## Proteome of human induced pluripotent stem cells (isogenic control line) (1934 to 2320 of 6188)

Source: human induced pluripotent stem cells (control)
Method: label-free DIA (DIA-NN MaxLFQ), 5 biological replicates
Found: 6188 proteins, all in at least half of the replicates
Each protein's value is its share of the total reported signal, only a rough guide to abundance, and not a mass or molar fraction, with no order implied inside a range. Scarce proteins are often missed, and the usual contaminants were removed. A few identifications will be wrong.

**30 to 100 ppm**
AARS2 (Alanine--tRNA ligase, mitochondrial) [Q5JTZ9]; AARSD1 (Alanyl-tRNA editing protein Aarsd1) [Q9BTE6]; AASDHPPT (L-aminoadipate-semialdehyde dehydrogenase-phosphopantetheinyl transferase) [Q9NRN7]; ABCD3 (ATP-binding cassette sub-family D member 3) [P28288]; ABHD16A (Phosphatidylserine lipase ABHD16A) [O95870]; ABI2 (Abl interactor 2) [Q9NYB9]; ACAA1 (3-ketoacyl-CoA thiolase, peroxisomal) [P09110]; ACP2 (Lysosomal acid phosphatase) [P11117]; ACY1 (Aminoacylase-1) [Q03154]; ADRM1 (Proteasomal ubiquitin receptor ADRM1) [Q16186]; ADSL (Adenylosuccinate lyase) [P30566]; AGPAT5 (1-acyl-sn-glycerol-3-phosphate acyltransferase epsilon) [Q9NUQ2]; ALCAM (CD166 antigen) [Q13740]; ALDH6A1 (Methylmalonate-semialdehyde/malonate-semialdehyde dehydrogenase [acylating], mitochondrial) [Q02252]; ALG1 (Chitobiosyldiphosphodolichol beta-mannosyltransferase) [Q9BT22]; ALG2 (Alpha-1,3/1,6-mannosyltransferase ALG2) [Q9H553]; ANKLE2 (Ankyrin repeat and LEM domain-containing protein 2) [Q86XL3]; ANKRD17 (Ankyrin repeat domain-containing protein 17) [O75179]; ANLN (Anillin) [Q9NQW6]; AP2A2 (AP-2 complex subunit alpha-2) [O94973]; AP3B1 (AP-3 complex subunit beta-1) [O00203]; APOO (MICOS complex subunit MIC26) [Q9BUR5]; ARF6 (ADP-ribosylation factor 6) [P62330]; ARFGAP1 (ADP-ribosylation factor GTPase-activating protein 1) [Q8N6T3]; ARFIP1 (Arfaptin-1) [P53367]; ARFIP2 (Arfaptin-2) [P53365].
ARHGEF2 (Rho guanine nucleotide exchange factor 2) [Q92974]; ARID1A (AT-rich interactive domain-containing protein 1A) [O14497]; ARL14EP (ARL14 effector protein) [Q8N8R7]; ARPC5L (Actin-related protein 2/3 complex subunit 5-like protein) [Q9BPX5]; ASPH (Aspartyl/asparaginyl beta-hydroxylase) [Q12797]; ATP6V1D (V-type proton ATPase subunit D) [Q9Y5K8]; ATP6V1G1 (V-type proton ATPase subunit G 1) [O75348]; ATP6V1H (V-type proton ATPase subunit H) [Q9UI12]; AURKB (Aurora kinase B) [Q96GD4]; BAG2 (BAG family molecular chaperone regulator 2) [O95816]; BCAT1 (Branched-chain-amino-acid aminotransferase, cytosolic) [P54687]; BCKDHA (2-oxoisovalerate dehydrogenase subunit alpha, mitochondrial) [P12694]; BDH1 (D-beta-hydroxybutyrate dehydrogenase, mitochondrial) [Q02338]; BLVRA (Biliverdin reductase A) [P53004]; BORCS6 (BLOC-1-related complex subunit 6) [Q96GS4]; BRCC3 (Lys-63-specific deubiquitinase BRCC36) [P46736]; C19orf53 (Leydig cell tumor 10 kDa protein homolog) [Q9UNZ5]; C1D (Nuclear nucleic acid-binding protein C1D) [Q13901]; C2orf72 (Uncharacterized protein C2orf72) [A6NCS6]; CAMLG (Guided entry of tail-anchored proteins factor CAMLG) [P49069]; CAPNS1 (Calpain small subunit 1) [P04632]; CASP6 (Caspase-6) [P55212]; CAVIN1 (Caveolae-associated protein 1) [Q6NZI2]; CCDC137 (Coiled-coil domain-containing protein 137) [Q6PK04]; CD2AP (CD2-associated protein) [Q9Y5K6]; CDC123 (Translation initiation factor eIF2 assembly protein) [O75794].
CDK5RAP3 (CDK5 regulatory subunit-associated protein 3) [Q96JB5]; CDKN2AIPNL (CDKN2AIP N-terminal-like protein) [Q96HQ2]; CEMIP2 (Cell surface hyaluronidase CEMIP2) [Q9UHN6]; CENPE (Centromere-associated protein E) [Q02224]; CEP131 (Centrosomal protein of 131 kDa) [Q9UPN4]; CFAP298 (Cilia- and flagella-associated protein 298) [P57076]; CGN (Cingulin) [Q9P2M7]; CHAMP1 (Chromosome alignment-maintaining phosphoprotein 1) [Q96JM3]; CHEK1 (Serine/threonine-protein kinase Chk1) [O14757]; CHLSN (Protein cholesin) [Q9BRJ6]; CIRBP (Cold-inducible RNA-binding protein) [Q14011]; CLN6 (Ceroid-lipofuscinosis neuronal protein 6) [Q9NWW5]; CLNS1A (Methylosome subunit pICln) [P54105]; CLPP (ATP-dependent Clp protease proteolytic subunit, mitochondrial) [Q16740]; CNPY4 (Protein canopy homolog 4) [Q8N129]; COASY (Bifunctional coenzyme A synthase) [Q13057]; COG7 (Conserved oligomeric Golgi complex subunit 7) [P83436]; COPG2 (Coatomer subunit gamma-2) [Q9UBF2]; CORO1B (Coronin-1B) [Q9BR76]; COX17 (Cytochrome c oxidase copper chaperone) [Q14061]; COX7A2L (Cytochrome c oxidase subunit 7A2-like, mitochondrial) [O14548]; CPNE1 (Copine-1) [Q99829]; CPNE3 (Copine-3) [O75131]; CPSF1 (Cleavage and polyadenylation specificity factor subunit 1) [Q10570]; CPSF3 (Cleavage and polyadenylation specificity factor subunit 3) [Q9UKF6]; CRELD2 (Protein disulfide isomerase CRELD2) [Q6UXH1].
CRTAP (Cartilage-associated protein) [O75718]; CSTF2 (Cleavage stimulation factor subunit 2) [P33240]; CTDP1 (RNA polymerase II subunit A C-terminal domain phosphatase) [Q9Y5B0]; CTTNBP2NL (CTTNBP2 N-terminal-like protein) [Q9P2B4]; CWC15 (Spliceosome-associated protein CWC15 homolog) [Q9P013]; DCTPP1 (dCTP pyrophosphatase 1) [Q9H773]; DCXR (L-xylulose reductase) [Q7Z4W1]; DDRGK1 (DDRGK domain-containing protein 1) [Q96HY6]; DDX52 (Probable ATP-dependent RNA helicase DDX52) [Q9Y2R4]; DESI2 (Deubiquitinase DESI2) [Q9BSY9]; DHFR (Dihydrofolate reductase) [P00374]; DIS3 (Exosome complex exonuclease RRP44) [Q9Y2L1]; DNAJA3 (DnaJ homolog subfamily A member 3, mitochondrial) [Q96EY1]; DNAJC10 (DnaJ homolog subfamily C member 10) [Q8IXB1]; DNASE2 (Deoxyribonuclease-2-alpha) [O00115]; DNM1L (Dynamin-1-like protein) [O00429]; DNMT3B (DNA (cytosine-5)-methyltransferase 3B) [Q9UBC3]; DPM3 (Dolichol-phosphate mannosyltransferase subunit 3) [Q9P2X0]; DSP (Desmoplakin) [P15924]; EDC3 (Enhancer of mRNA-decapping protein 3) [Q96F86]; EEA1 (Early endosome antigen 1) [Q15075]; EHD1 (EH domain-containing protein 1) [Q9H4M9]; EIF1B (Eukaryotic translation initiation factor 1b) [O60739]; EIF2A (Eukaryotic translation initiation factor 2A) [Q9BY44]; EIF2B3 (Translation initiation factor eIF2B subunit gamma) [Q9NR50]; EIF2B4 (Translation initiation factor eIF2B subunit delta) [Q9UI10].
ELAVL1 (ELAV-like protein 1) [Q15717]; ELOB (Elongin-B) [Q15370]; ENOPH1 (Enolase-phosphatase E1) [Q9UHY7]; EPB41L5 (Band 4.1-like protein 5) [Q9HCM4]; ERLIN1 (Erlin-1) [O75477]; ERMP1 (Endoplasmic reticulum metallopeptidase 1) [Q7Z2K6]; ETHE1 (Persulfide dioxygenase ETHE1, mitochondrial) [O95571]; EXD2 (Exonuclease 3'-5' domain-containing protein 2) [Q9NVH0]; EXOC5 (Exocyst complex component 5) [O00471]; EXOSC3 (Exosome complex component RRP40) [Q9NQT5]; EXTL3 (Exostosin-like 3) [O43909]; FAHD1 (Oxaloacetate tautomerase FAHD1, mitochondrial) [Q6P587]; FAM234A (Protein FAM234A) [Q9H0X4]; FBLIM1 (Filamin-binding LIM protein 1) [Q8WUP2]; FDX1 (Adrenodoxin, mitochondrial) [P10109]; FDXR (NADPH:adrenodoxin oxidoreductase, mitochondrial) [P22570]; FECH (Ferrochelatase, mitochondrial) [P22830]; FHL2 (Four and a half LIM domains protein 2) [Q14192]; FLII (Protein flightless-1 homolog) [Q13045]; FLOT2 (Flotillin-2) [Q14254]; FNBP1L (Formin-binding protein 1-like) [Q5T0N5]; FRAS1 (Extracellular matrix organizing protein FRAS1) [Q86XX4]; GALNT1 (Polypeptide N-acetylgalactosaminyltransferase 1) [Q10472]; GATB (Glutamyl-tRNA(Gln) amidotransferase subunit B, mitochondrial) [O75879]; GATM (Glycine amidinotransferase, mitochondrial) [P50440]; GBF1 (Golgi-specific brefeldin A-resistance guanine nucleotide exchange factor 1) [Q92538].
GEMIN4 (Gem-associated protein 4) [P57678]; GGH (Gamma-glutamyl hydrolase) [Q92820]; GIGYF2 (GRB10-interacting GYF protein 2) [Q6Y7W6]; GIT1 (ARF GTPase-activating protein GIT1) [Q9Y2X7]; GNA11 (Guanine nucleotide-binding protein subunit alpha-11) [P29992]; GNPTAB (N-acetylglucosamine-1-phosphotransferase subunits alpha/beta) [Q3T906]; GNPTG (N-acetylglucosamine-1-phosphotransferase subunit gamma) [Q9UJJ9]; GOLM2 (Protein GOLM2) [Q6P4E1]; GOPC (Golgi-associated PDZ and coiled-coil motif-containing protein) [Q9HD26]; GORASP2 (Golgi reassembly-stacking protein 2) [Q9H8Y8]; GOSR1 (Golgi SNAP receptor complex member 1) [O95249]; GOSR2 (Golgi SNAP receptor complex member 2) [O14653]; GTF2E1 (General transcription factor IIE subunit 1) [P29083]; GTF3C2 (General transcription factor 3C polypeptide 2) [Q8WUA4]; GTPBP10 (GTP-binding protein 10) [A4D1E9]; GTPBP6 (Putative GTP-binding protein 6) [O43824]; H1-0 (Histone H1.0) [P07305]; HARS2 (Histidine--tRNA ligase, mitochondrial) [P49590]; HAX1 (HCLS1-associated protein X-1) [O00165]; HEXA (Beta-hexosaminidase subunit alpha) [P06865]; HGS (Hepatocyte growth factor-regulated tyrosine kinase substrate) [O14964]; HINT2 (Adenosine 5'-monophosphoramidase HINT2) [Q9BX68]; HNRNPH2 (Heterogeneous nuclear ribonucleoprotein H2) [P55795]; HNRNPUL2 (Heterogeneous nuclear ribonucleoprotein U-like protein 2) [Q1KMD3]; HSD17B7 (3-keto-steroid reductase/17-beta-hydroxysteroid dehydrogenase 7) [P56937]; HTATIP2 (Protein HTATIP2) [Q9BUP3].
IGF1R (Insulin-like growth factor 1 receptor) [P08069]; IGF2BP2 (Insulin-like growth factor 2 mRNA-binding protein 2) [Q9Y6M1]; INF2 (Inverted formin-2) [Q27J81]; INPP5B (Type II inositol 1,4,5-trisphosphate 5-phosphatase) [P32019]; INTS1 (Integrator complex subunit 1) [Q8N201]; ISCA1 (Iron-sulfur cluster assembly 1 homolog, mitochondrial) [Q9BUE6]; IVNS1ABP (Influenza virus NS1A-binding protein) [Q9Y6Y0]; JARID2 (Protein Jumonji) [Q92833]; JMJD1C (Probable JmjC domain-containing histone demethylation protein 2C) [Q15652]; KDSR (3-ketodihydrosphingosine reductase) [Q06136]; KIF1A (Kinesin-like protein KIF1A) [Q12756]; KIF22 (Kinesin-like protein KIF22) [Q14807]; KPNA3 (Importin subunit alpha-4) [O00505]; LAMB2 (Laminin subunit beta-2) [P55268]; LAMTOR5 (Ragulator complex protein LAMTOR5) [O43504]; LEMD2 (LEM domain-containing protein 2) [Q8NC56]; LIG1 (DNA ligase 1) [P18858]; LIG3 (DNA ligase 3) [P49916]; LMCD1 (LIM and cysteine-rich domains protein 1) [Q9NZU5]; LRATD2 (Protein LRATD2) [Q96KN1]; LRP2 (Low-density lipoprotein receptor-related protein 2) [P98164]; LRRC8A (Volume-regulated anion channel subunit LRRC8A) [Q8IWT6]; LSM1 (U6 snRNA-associated Sm-like protein LSm1) [O15116]; LSM12 (Protein LSM12) [Q3MHD2]; LSM2 (U6 snRNA-associated Sm-like protein LSm2) [Q9Y333]; MAD1L1 (Mitotic spindle assembly checkpoint protein MAD1) [Q9Y6D9].
MAN1B1 (Endoplasmic reticulum mannosyl-oligosaccharide 1,2-alpha-mannosidase) [Q9UKM7]; MAP1S (Microtubule-associated protein 1S) [Q66K74]; MBD3 (Methyl-CpG-binding domain protein 3) [O95983]; MBP (Myelin basic protein) [P02686]; MFAP2 (Microfibrillar-associated protein 2) [P55001]; MFN1 (Mitofusin-1) [Q8IWA4]; MGAT1 (Alpha-1,3-mannosyl-glycoprotein 2-beta-N-acetylglucosaminyltransferase) [P26572]; MIA2 (Melanoma inhibitory activity protein 2) [Q96PC5]; MOB4 (MOB-like protein phocein) [Q9Y3A3]; MPP7 (MAGUK p55 subfamily member 7) [Q5T2T1]; MRE11 (Double-strand break repair protein MRE11) [P49959]; MRM3 (rRNA methyltransferase 3, mitochondrial) [Q9HC36]; MRPL23 (Large ribosomal subunit protein uL23m) [Q16540]; MRPS25 (Small ribosomal subunit protein mS25) [P82663]; MTCH1 (Mitochondrial carrier homolog 1) [Q9NZJ7]; MTDH (Protein LYRIC) [Q86UE4]; NAA10 (N-alpha-acetyltransferase 10) [P41227]; NANS (N-acetylneuraminate-9-phosphate synthase) [Q9NR45]; NAPA (Alpha-soluble NSF attachment protein) [P54920]; NAPG (Gamma-soluble NSF attachment protein) [Q99747]; NDRG3 (Protein NDRG3) [Q9UGV2]; NDUFA10 (NADH dehydrogenase [ubiquinone] 1 alpha subcomplex subunit 10, mitochondrial) [O95299]; NDUFA7 (NADH dehydrogenase [ubiquinone] 1 alpha subcomplex subunit 7) [O95182]; NDUFAF7 (Protein arginine methyltransferase NDUFAF7, mitochondrial) [Q7L592]; NDUFB6 (NADH dehydrogenase [ubiquinone] 1 beta subcomplex subunit 6) [O95139]; NECTIN1 (Nectin-1) [Q15223].
NGLY1 (Peptide-N(4)-(N-acetyl-beta-glucosaminyl)asparagine amidase) [Q96IV0]; NIPSNAP2 (Protein NipSnap homolog 2) [O75323]; NLGN4X (Neuroligin-4, X-linked) [Q8N0W4]; NNT (NAD(P) transhydrogenase, mitochondrial) [Q13423]; NOCT (Nocturnin) [Q9UK39]; NOP14 (Nucleolar protein 14) [P78316]; NPC1 (NPC intracellular cholesterol transporter 1) [O15118]; NT5C3A (Cytosolic 5'-nucleotidase 3A) [Q9H0P0]; NTPCR (Cancer-related nucleoside-triphosphatase) [Q9BSD7]; NUDCD1 (NudC domain-containing protein 1) [Q96RS6]; NUDT1 (Oxidized purine nucleoside triphosphate hydrolase) [P36639]; NUDT4 (Diphosphoinositol polyphosphate phosphohydrolase 2) [Q9NZJ9]; NUP54 (Nucleoporin p54) [Q7Z3B4]; OSBPL8 (Oxysterol-binding protein-related protein 8) [Q9BZF1]; P3H2 (Prolyl 3-hydroxylase 2) [Q8IVL5]; PARN (Poly(A)-specific ribonuclease PARN) [O95453]; PCCA (Propionyl-CoA carboxylase alpha chain, mitochondrial) [P05165]; PCID2 (PCI domain-containing protein 2) [Q5JVF3]; PDCD6 (Programmed cell death protein 6) [O75340]; PDE12 (2',5'-phosphodiesterase 12) [Q6L8Q7]; PDIA5 (Protein disulfide-isomerase A5) [Q14554]; PDLIM7 (PDZ and LIM domain protein 7) [Q9NR12]; PDZD11 (PDZ domain-containing protein 11) [Q5EBL8]; PELO (Protein pelota homolog) [Q9BRX2]; PFDN1 (Prefoldin subunit 1) [O60925]; PFKM (ATP-dependent 6-phosphofructokinase, muscle type) [P08237].
PI4KA (Phosphatidylinositol 4-kinase alpha) [P42356]; PIGK (GPI-anchor transamidase) [Q92643]; PIN1 (Peptidyl-prolyl cis-trans isomerase NIMA-interacting 1) [Q13526]; PIP4K2C (Phosphatidylinositol 5-phosphate 4-kinase type-2 gamma) [Q8TBX8]; POFUT1 (GDP-fucose protein O-fucosyltransferase 1) [Q9H488]; POGLUT1 (Protein O-glucosyltransferase 1) [Q8NBL1]; POLR2C (DNA-directed RNA polymerase II subunit RPB3) [P19387]; POLR3A (DNA-directed RNA polymerase III subunit RPC1) [O14802]; POLRMT (DNA-directed RNA polymerase, mitochondrial) [O00411]; POM121 (Nuclear envelope pore membrane protein POM 121) [Q96HA1]; PON2 (Serum paraoxonase/arylesterase 2) [Q15165]; POP1 (Ribonucleases P/MRP protein subunit POP1) [Q99575]; POP4 (Ribonuclease P protein subunit p29) [O95707]; PPP2R2A (Serine/threonine-protein phosphatase 2A 55 kDa regulatory subunit B alpha isoform) [P63151]; PREP (Prolyl endopeptidase) [P48147]; PRKACA (cAMP-dependent protein kinase catalytic subunit alpha) [P17612]; PRKAR1A (cAMP-dependent protein kinase type I-alpha regulatory subunit) [P10644]; PRKAR2B (cAMP-dependent protein kinase type II-beta regulatory subunit) [P31323]; PSMB3 (Proteasome subunit beta type-3) [P49720]; PSMD12 (26S proteasome non-ATPase regulatory subunit 12) [O00232]; PSPH (Phosphoserine phosphatase) [P78330]; PTBP3 (Polypyrimidine tract-binding protein 3) [O95758]; PTGFRN (Prostaglandin F2 receptor negative regulator) [Q9P2B2]; PTMA (Prothymosin alpha) [P06454]; PTMS (Parathymosin) [P20962]; PTPA (Serine/threonine-protein phosphatase 2A activator) [Q15257].
PTPN2 (Tyrosine-protein phosphatase non-receptor type 2) [P17706]; PTPRZ1 (Receptor-type tyrosine-protein phosphatase zeta) [P23471]; PTTG1IP (Pituitary tumor-transforming gene 1 protein-interacting protein) [P53801]; PUM3 (Pumilio homolog 3) [Q15397]; QSOX2 (Sulfhydryl oxidase 2) [Q6ZRP7]; RAB3A (Ras-related protein Rab-3A) [P20336]; RAB3D (Ras-related protein Rab-3D) [O95716]; RAB8A (Ras-related protein Rab-8A) [P61006]; RAB8B (Ras-related protein Rab-8B) [Q92930]; RAMAC (RNA guanine-N7 methyltransferase activating subunit) [Q9BTL3]; RANBP3 (Ran-binding protein 3) [Q9H6Z4]; RBBP6 (E3 ubiquitin-protein ligase RBBP6) [Q7Z6E9]; RBIS (Ribosomal biogenesis factor) [Q8N0T1]; RBM10 (RNA-binding protein 10) [P98175]; RBM12 (RNA-binding protein 12) [Q9NTZ6]; RBM17 (Splicing factor 45) [Q96I25]; RFC2 (Replication factor C subunit 2) [P35250]; RFC5 (Replication factor C subunit 5) [P40937]; RIC1 (Guanine nucleotide exchange factor subunit RIC1) [Q4ADV7]; RINT1 (RAD50-interacting protein 1) [Q6NUQ1]; RMDN1 (Regulator of microtubule dynamics protein 1) [Q96DB5]; RNASET2 (Ribonuclease T2) [O00584]; RNF167 (E3 ubiquitin-protein ligase RNF167) [Q9H6Y7]; RNF20 (E3 ubiquitin-protein ligase BRE1A) [Q5VTR2]; RNF40 (E3 ubiquitin-protein ligase BRE1B) [O75150]; ROBO1 (Roundabout homolog 1) [Q9Y6N7].
RPA1 (Replication protein A 70 kDa DNA-binding subunit) [P27694]; RPP25L (Ribonuclease P protein subunit p25-like protein) [Q8N5L8]; RPP30 (Ribonuclease P protein subunit p30) [P78346]; RSU1 (Ras suppressor protein 1) [Q15404]; S100A10 (Protein S100-A10) [P60903]; SAP18 (Histone deacetylase complex subunit SAP18) [O00422]; SARS1 (Serine--tRNA ligase, cytoplasmic) [P49591]; SCAF11 (Protein SCAF11) [Q99590]; SCAMP1 (Secretory carrier-associated membrane protein 1) [O15126]; SCCPDH (Saccharopine dehydrogenase-like oxidoreductase) [Q8NBX0]; SCRN1 (Secernin-1) [Q12765]; SDAD1 (Protein SDA1 homolog) [Q9NVU7]; SEC24C (Protein transport protein Sec24C) [P53992]; SEMA4C (Semaphorin-4C) [Q9C0C4]; SEPTIN10 (Septin-10) [Q9P0V9]; SH3BGRL3 (SH3 domain-binding glutamic acid-rich-like protein 3) [Q9H299]; SH3GL1 (Endophilin-A2) [Q99961]; SINHCAF (SIN3-HDAC complex-associated factor) [Q9NP50]; SLC25A29 (Mitochondrial basic amino acids transporter) [Q8N8R3]; SLC25A46 (Mitochondrial outer membrane protein SLC25A46) [Q96AG3]; SLC39A14 (Metal cation symporter ZIP14) [Q15043]; SLC4A2 (Anion exchange protein 2) [P04920]; SLX9 (Ribosome biogenesis protein SLX9 homolog) [Q9NSI2]; SMAD2 (Mothers against decapentaplegic homolog 2) [Q15796]; SMAD4 (Mothers against decapentaplegic homolog 4) [Q13485]; SMARCA5 (SWI/SNF-related matrix-associated actin-dependent regulator of chromatin subfamily A member 5) [O60264].
SMARCD1 (SWI/SNF-related matrix-associated actin-dependent regulator of chromatin subfamily D member 1) [Q96GM5]; SMARCD2 (SWI/SNF-related matrix-associated actin-dependent regulator of chromatin subfamily D member 2) [Q92925]; SMC4 (Structural maintenance of chromosomes protein 4) [Q9NTJ3]; SMN1 (Survival motor neuron protein) [Q16637]; SNX2 (Sorting nexin-2) [O60749]; SNX27 (Sorting nexin-27) [Q96L92]; SNX5 (Sorting nexin-5) [Q9Y5X3]; SPATS2L (SPATS2-like protein) [Q9NUQ6]; SPG7 (Mitochondrial inner membrane m-AAA protease component paraplegin) [Q9UQ90]; SPRY4 (Protein sprouty homolog 4) [Q9C004]; SRP19 (Signal recognition particle 19 kDa protein) [P09132]; SSR3 (Translocon-associated protein subunit gamma) [Q9UNL2]; ST14 (Suppressor of tumorigenicity 14 protein) [Q9Y5Y6]; STAG2 (Cohesin subunit SA-2) [Q8N3U4]; STAM (Signal transducing adapter molecule 1) [Q92783]; STARD7 (StAR-related lipid transfer protein 7, mitochondrial) [Q9NQZ5]; STRBP (Spermatid perinuclear RNA-binding protein) [Q96SI9]; STUB1 (E3 ubiquitin-protein ligase CHIP) [Q9UNE7]; STX3 (Syntaxin-3) [Q13277]; SUPT6H (Transcription elongation factor SPT6) [Q7KZ85]; SYVN1 (E3 ubiquitin-protein ligase synoviolin) [Q86TM6]; TACC3 (Transforming acidic coiled-coil-containing protein 3) [Q9Y6A5]; TARS2 (Threonine--tRNA ligase, mitochondrial) [Q9BW92]; TBCB (Tubulin-folding cofactor B) [Q99426]; TCEAL5/TCEAL3 (Transcription elongation factor A protein-like 5) [Q5H9L2]; TFB2M (Dimethyladenosine transferase 2, mitochondrial) [Q9H5Q4].
THOC3 (THO complex subunit 3) [Q96J01]; THOP1 (Thimet oligopeptidase) [P52888]; TIMM10B (Mitochondrial import inner membrane translocase subunit Tim10 B) [Q9Y5J6]; TIMM29 (Mitochondrial import inner membrane translocase subunit Tim29) [Q9BSF4]; TLN1 (Talin-1) [Q9Y490]; TMEM126A (Transmembrane protein 126A) [Q9H061]; TMEM161A (Transmembrane protein 161A) [Q9NX61]; TMEM209 (Transmembrane protein 209) [Q96SK2]; TMOD3 (Tropomodulin-3) [Q9NYL9]; TMTC3 (Protein O-mannosyl-transferase TMTC3) [Q6ZXV5]; TOMM20 (Mitochondrial import receptor subunit TOM20 homolog) [Q15388]; TOMM40 (Mitochondrial import receptor subunit TOM40 homolog) [O96008]; TOR1AIP2 (Torsin-1A-interacting protein 2) [Q8NFQ8]; TP53I11 (Tumor protein p53-inducible protein 11) [O14683]; TRNT1 (CCA tRNA nucleotidyltransferase 1, mitochondrial) [Q96Q11]; TSFM (Elongation factor Ts, mitochondrial) [P43897]; TSPAN13 (Tetraspanin-13) [O95857]; TTC1 (Tetratricopeptide repeat protein 1) [Q99614]; TTK (Dual specificity protein kinase TTK) [P33981]; TXLNG (Gamma-taxilin) [Q9NUQ3]; TYW1 (S-adenosyl-L-methionine-dependent tRNA 4-demethylwyosine synthase TYW1) [Q9NV66]; UBE2G2 (Ubiquitin-conjugating enzyme E2 G2) [P60604]; UFC1 (Ubiquitin-fold modifier-conjugating enzyme 1) [Q9Y3C8]; UFL1 (E3 UFM1-protein ligase 1) [O94874]; UFSP2 (Ufm1-specific protease 2) [Q9NUQ7]; UGT8 (2-hydroxyacylsphingosine 1-beta-galactosyltransferase) [Q16880].
UNG (Uracil-DNA glycosylase) [P13051]; UQCC2 (Ubiquinol-cytochrome c reductase complex assembly factor 2) [Q9BRT2]; UROD (Uroporphyrinogen decarboxylase) [P06132]; USP11 (Ubiquitin carboxyl-terminal hydrolase 11) [P51784]; UTF1 (Undifferentiated embryonic cell transcription factor 1) [Q5T230]; UTP14A (U3 small nucleolar RNA-associated protein 14 homolog A) [Q9BVJ6]; UTRN (Utrophin) [P46939]; VAC14 (Protein VAC14 homolog) [Q08AM6]; VAMP3 (Vesicle-associated membrane protein 3) [Q15836]; VPS45 (Vacuolar protein sorting-associated protein 45) [Q9NRW7]; WASHC4 (WASH complex subunit 4) [Q2M389]; WDHD1 (WD repeat and HMG-box DNA-binding protein 1) [O75717]; WDR43 (WD repeat-containing protein 43) [Q15061]; WDR5 (WD repeat-containing protein 5) [P61964]; WFS1 (Wolframin) [O76024]; YTHDF2 (YTH domain-containing family protein 2) [Q9Y5A9]; ZC3H15 (Zinc finger CCCH domain-containing protein 15) [Q8WU90]; ZC3H4 (Zinc finger CCCH domain-containing protein 4) [Q9UPT8]; ZMYM4 (Zinc finger MYM-type protein 4) [Q5VZL5]; ZNF121 (Zinc finger protein 121) [P58317]; ZNF22 (Zinc finger protein 22) [P17026]; ZNF461 (Zinc finger protein 461) [Q8TAF7]; ZRANB2 (Zinc finger Ran-binding domain-containing protein 2) [O95218].